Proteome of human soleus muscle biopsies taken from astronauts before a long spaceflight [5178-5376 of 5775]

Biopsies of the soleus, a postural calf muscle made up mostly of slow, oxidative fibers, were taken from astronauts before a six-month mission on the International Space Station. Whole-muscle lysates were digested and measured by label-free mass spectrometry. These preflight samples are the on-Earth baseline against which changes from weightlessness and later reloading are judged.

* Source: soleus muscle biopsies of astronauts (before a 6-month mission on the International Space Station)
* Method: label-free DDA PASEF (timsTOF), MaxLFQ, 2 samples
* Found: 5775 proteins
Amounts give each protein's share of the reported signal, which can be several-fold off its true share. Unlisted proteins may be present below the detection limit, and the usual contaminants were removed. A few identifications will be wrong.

MSANTD2: 2.5 ppm, found in 1 of 2; THBS2: 2.5 ppm; CYGB: 2.5 ppm; ANO6: 2.5 ppm, found in 1 of 2; PGK2: 2.5 ppm, found in 1 of 2; TBC1D22B: 2.5 ppm, found in 1 of 2; MTA1: 2.5 ppm, found in 1 of 2; SERPINE1: 2.5 ppm; CYBRD1: 2.5 ppm, found in 1 of 2; XAB2: 2.5 ppm; AVL9: 2.5 ppm; JPT1: 2.5 ppm; LRCH2: 2.5 ppm, found in 1 of 2; CAPRIN1: 2.5 ppm; FOSL2: 2.5 ppm, found in 1 of 2; MGAT2: 2.5 ppm, found in 1 of 2; NPR3: 2.4 ppm, found in 1 of 2; TTC7B: 2.4 ppm, found in 1 of 2; RBM45: 2.4 ppm, found in 1 of 2; LYN: 2.4 ppm, found in 1 of 2; RBP7: 2.4 ppm, found in 1 of 2.
INPP5K: 2.4 ppm, found in 1 of 2; YIPF4: 2.4 ppm, found in 1 of 2; KLC1: 2.4 ppm; DDI2: 2.4 ppm, found in 1 of 2; RAB35: 2.4 ppm; TAMM41: 2.4 ppm, found in 1 of 2; ORMDL2: 2.4 ppm, found in 1 of 2; HDAC1: 2.4 ppm, found in 1 of 2; NOTCH2: 2.4 ppm; BRI3BP: 2.4 ppm, found in 1 of 2; GNB1L: 2.4 ppm, found in 1 of 2; DNAJC16: 2.4 ppm, found in 1 of 2; PREPL: 2.4 ppm, found in 1 of 2; NCAPH: 2.4 ppm; ATG9A: 2.4 ppm; IGLV3-19: 2.4 ppm, found in 1 of 2; SORBS3: 2.4 ppm; CHLSN: 2.4 ppm, found in 1 of 2; PLPP7: 2.4 ppm, found in 1 of 2; ARGLU1: 2.4 ppm; GCLC: 2.4 ppm.
SERPINE2: 2.4 ppm; PRPF39: 2.4 ppm, found in 1 of 2; CTAGE6/CTAGE15/CTAGE4/…: 2.3 ppm, found in 1 of 2; AKT3: 2.3 ppm, found in 1 of 2; GGA2: 2.3 ppm, found in 1 of 2; FKBP8: 2.3 ppm, found in 1 of 2; TMEM201: 2.3 ppm; CDA: 2.3 ppm, found in 1 of 2; RBM6: 2.3 ppm, found in 1 of 2; SNRPA1: 2.3 ppm; CTIF: 2.3 ppm, found in 1 of 2; ITPKC: 2.3 ppm, found in 1 of 2; OGFR: 2.3 ppm; SNRPE: 2.3 ppm, found in 1 of 2; ADD1: 2.3 ppm; BOP1: 2.3 ppm; CHKB: 2.3 ppm; MRPS2: 2.3 ppm; PEX19/DCAF8: 2.3 ppm; TFPI: 2.3 ppm, found in 1 of 2; DCAKD: 2.3 ppm, found in 1 of 2.
RMDN2: 2.3 ppm; OSBPL11: 2.3 ppm; PAWR: 2.3 ppm, found in 1 of 2; HMGN1: 2.3 ppm, found in 1 of 2; ELP1: 2.3 ppm; PRSS23: 2.3 ppm, found in 1 of 2; SNTB1: 2.3 ppm; AS3MT: 2.3 ppm, found in 1 of 2; MRPL23: 2.3 ppm, found in 1 of 2; ITPA: 2.3 ppm; TMEM87B: 2.3 ppm, found in 1 of 2; MYCBP: 2.3 ppm; COTL1: 2.3 ppm; TSC22D2: 2.3 ppm, found in 1 of 2; POLR2C: 2.2 ppm, found in 1 of 2; ATM: 2.2 ppm, found in 1 of 2; CERCAM: 2.2 ppm; U2AF1: 2.2 ppm, found in 1 of 2; ASNS: 2.2 ppm; KLHDC3: 2.2 ppm, found in 1 of 2; SPARCL1: 2.2 ppm, found in 1 of 2.
AGA: 2.2 ppm, found in 1 of 2; RHOG: 2.2 ppm, found in 1 of 2; CIT: 2.2 ppm, found in 1 of 2; PIK3CB: 2.2 ppm, found in 1 of 2; FLVCR2: 2.2 ppm, found in 1 of 2; MBOAT7: 2.2 ppm, found in 1 of 2; VAMP5: 2.2 ppm, found in 1 of 2; VPS50: 2.2 ppm; TSPYL5: 2.2 ppm, found in 1 of 2; PRG4: 2.2 ppm; TMEM192: 2.2 ppm, found in 1 of 2; METTL1: 2.2 ppm, found in 1 of 2; JAM3: 2.2 ppm, found in 1 of 2; KDM5B: 2.2 ppm, found in 1 of 2; UNC119B: 2.2 ppm, found in 1 of 2; CNTNAP3: 2.2 ppm, found in 1 of 2; POLR3E: 2.2 ppm, found in 1 of 2; PGLS: 2.2 ppm, found in 1 of 2; SCYL1: 2.2 ppm; TUBA8: 2.2 ppm; RCN3: 2.1 ppm.
BASP1: 2.1 ppm; TCEAL4: 2.1 ppm, found in 1 of 2; SORD: 2.1 ppm; FAM234A: 2.1 ppm, found in 1 of 2; SYNE3: 2.1 ppm; PF4/PF4V1: 2.1 ppm, found in 1 of 2; REV3L: 2.1 ppm, found in 1 of 2; CSK: 2.1 ppm, found in 1 of 2; SULF1: 2.1 ppm, found in 1 of 2; SAP30BP: 2.1 ppm, found in 1 of 2; DNTTIP2: 2.1 ppm; TMUB1: 2.1 ppm, found in 1 of 2; DTNBP1: 2.1 ppm, found in 1 of 2; BPNT2: 2.1 ppm; CHD3: 2.1 ppm; LPCAT1: 2.1 ppm, found in 1 of 2; SELENOP: 2.1 ppm, found in 1 of 2; STK4: 2.1 ppm, found in 1 of 2; TMEM161A: 2.1 ppm, found in 1 of 2; TGFBRAP1: 2.1 ppm, found in 1 of 2; USP16: 2.1 ppm, found in 1 of 2.
ATG16L1: 2.1 ppm, found in 1 of 2; MPHOSPH8: 2.1 ppm, found in 1 of 2; UBA3: 2.1 ppm, found in 1 of 2; SEC11A: 2.1 ppm, found in 1 of 2; PEPD: 2.1 ppm; ANAPC2: 2.1 ppm, found in 1 of 2; SLC1A1: 2.1 ppm, found in 1 of 2; RPA2: 2 ppm, found in 1 of 2; PLEKHA1: 2 ppm, found in 1 of 2; UBE2F: 2 ppm; DHX16: 2 ppm, found in 1 of 2; CLCN7: 2 ppm, found in 1 of 2; BICC1: 2 ppm; CEP350: 2 ppm; DOCK5: 2 ppm; MEDAG: 2 ppm, found in 1 of 2; MARK2: 2 ppm; CCN1: 2 ppm, found in 1 of 2; PAAF1: 2 ppm, found in 1 of 2; IGKV1-8/IGKV1-9: 2 ppm, found in 1 of 2; DBN1: 2 ppm, found in 1 of 2.
CAMKK1: 2 ppm; NNMT: 2 ppm; HAUS8: 2 ppm, found in 1 of 2; COPE: 2 ppm; STING1: 2 ppm; COMMD3: 2 ppm, found in 1 of 2; NHEJ1: 2 ppm, found in 1 of 2; BLZF1: 2 ppm, found in 1 of 2; FBLN1: 2 ppm; CDIPT: 2 ppm, found in 1 of 2; UFC1: 2 ppm, found in 1 of 2; BGN: 1.9 ppm; TXLNA: 1.9 ppm; ZFYVE9: 1.9 ppm, found in 1 of 2; MMS19: 1.9 ppm, found in 1 of 2; DDX18: 1.9 ppm, found in 1 of 2; UMAD1: 1.9 ppm, found in 1 of 2; SNX18: 1.9 ppm; ZFAND1: 1.9 ppm, found in 1 of 2; EDRF1: 1.9 ppm, found in 1 of 2; RNPS1: 1.9 ppm, found in 1 of 2.
LYAR: 1.9 ppm, found in 1 of 2; WDR6: 1.9 ppm, found in 1 of 2; MIER1: 1.9 ppm, found in 1 of 2; EEF1E1: 1.9 ppm; ZMYM3: 1.9 ppm, found in 1 of 2; DNAJC19: 1.9 ppm, found in 1 of 2; ANAPC10: 1.9 ppm, found in 1 of 2; PSMB8: 1.9 ppm, found in 1 of 2; CNOT2: 1.9 ppm; LAMA4: 1.9 ppm; TCAF1: 1.9 ppm, found in 1 of 2; MRPL9: 1.9 ppm, found in 1 of 2; HDAC6: 1.8 ppm, found in 1 of 2; SLC30A7: 1.8 ppm, found in 1 of 2; ADD3: 1.8 ppm; ANAPC7: 1.8 ppm, found in 1 of 2; UBAP2: 1.8 ppm, found in 1 of 2; TWF1: 1.8 ppm; ARIH2: 1.8 ppm, found in 1 of 2; EXOSC2: 1.8 ppm, found in 1 of 2; KCTD10: 1.8 ppm, found in 1 of 2.
BSDC1: 1.8 ppm, found in 1 of 2; MRPS5: 1.8 ppm, found in 1 of 2; HAS1: 1.8 ppm, found in 1 of 2; LRCH3: 1.8 ppm, found in 1 of 2; ZNF185: 1.8 ppm, found in 1 of 2; NBEA: 1.8 ppm, found in 1 of 2; RNF181: 1.8 ppm, found in 1 of 2; UROD: 1.8 ppm, found in 1 of 2; ALDH18A1: 1.8 ppm; RPAP1: 1.8 ppm, found in 1 of 2.